Title: Map3k11 (Mitogen-activated protein kinase kinase kinase 11), Mus musculus [Q80XI6]

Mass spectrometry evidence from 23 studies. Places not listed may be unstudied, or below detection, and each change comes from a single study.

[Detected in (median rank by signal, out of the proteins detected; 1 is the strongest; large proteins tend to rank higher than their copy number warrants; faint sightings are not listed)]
• MIN6 cells: #1400 of 8300 (1 study)
• intestine: #4000 of 8000 (1 study)
• mast cells: #4000 of 6600 (1 study)
• glomerulus: #3900 of 6300 (1 study)
• bEnd.3 cells: #3600 of 5300 (2 studies, 3400 to 3800)
• CD8+ T cells: #4000 of 6500 (1 study)
• B cells: #4200 of 6000 (1 study)
• spleen: #4900 of 8300 (1 study)
• lung: #4800 of 7400 (6 studies, 3500 to 6000)
• bone marrow-derived macrophages: #4900 of 7800 (1 study)
• glomeruli: #5500 of 9700 (1 study)
• cerebral cortex: #4600 of 6600 (1 study)

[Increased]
• wild-type Citrobacter rodentium infection vs uninfected — intestinal epithelial cells isolated from the colon of mice — 1.3× (n=2)
• 32 °C vs 37 °C, both in 350 mOsm/l medium — quiescent primary lung fibroblasts from mice, grown to confluence in culture — 1.4× (n=2)

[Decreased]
• TLR9 ligand added vs none, in wild-type B cells stimulated with anti-IgM and anti-CD40 — splenic CD23+ B cells from mice, purified and stimulated in vitro — 1.7× (n=4)
• TLR9 ligand added vs none, in Rock1 knockout B cells stimulated with anti-IgM and anti-CD40 — splenic CD23+ B cells from mice, purified and stimulated in vitro — 1.5× (n=4)
• CRM12 C. rodentium-attached cells (6 dpi) vs uninfected — EpCAM+ colonic epithelial cells sorted from distal colon of C57BL/6 mice — 1.4× (n=3)

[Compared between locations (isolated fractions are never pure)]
• lung vs liver, ZT10 — Mus musculus nuclear extract — 1.9× lower (n=3)

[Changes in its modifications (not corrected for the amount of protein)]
• S508 phosphorylation (Q80XI6): BCNU and auranofin (2 h) vs untreated, both stimulated with insulin — 3T3-L1 adipocytes differentiated in culture from fibroblasts — 1.7× lower (n=4)
• S508 phosphorylation (Q80XI6): insulin stimulation vs no insulin, both untreated — 3T3-L1 adipocytes differentiated in culture from fibroblasts — 1.7× higher (n=4)
• S525 phosphorylation (Q80XI6): BCNU and auranofin (2 h) vs untreated, both stimulated with insulin — 3T3-L1 adipocytes differentiated in culture from fibroblasts — 2× lower (n=4)
• S525 phosphorylation (Q80XI6): insulin stimulation vs no insulin, both untreated — 3T3-L1 adipocytes differentiated in culture from fibroblasts — 1.8× higher (n=4)
• S743 phosphorylation (Q80XI6): etoposide (0.5 µM, 4 h) vs untreated — mouse embryonic stem cells grown in SILAC medium — 1.5× lower (n=2)